## Caenorhabditis elegans 3A339 – 3A339

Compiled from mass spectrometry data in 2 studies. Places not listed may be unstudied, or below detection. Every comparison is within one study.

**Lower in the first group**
1-day-old adult Caenorhabditis elegans sek-1 mutant worms; cisplatin (300 ug/ml, 6 h) vs untreated, in sek-1 mutants: 1.9× (n=4)

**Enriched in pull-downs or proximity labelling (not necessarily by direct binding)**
streptavidin pull-downs of biotinylated proteins from whole Caenorhabditis elegans animals; DAF-16::TurboID pull-down vs control line pull-down, wild-type background: quantified only in DAF-16 wild type (n=3)
streptavidin pull-downs of biotinylated proteins from whole Caenorhabditis elegans animals; DAF-16::TurboID pull-down in daf-2(e1370) vs control line pull-down: quantified only in DAF-16 daf-2 (n=3)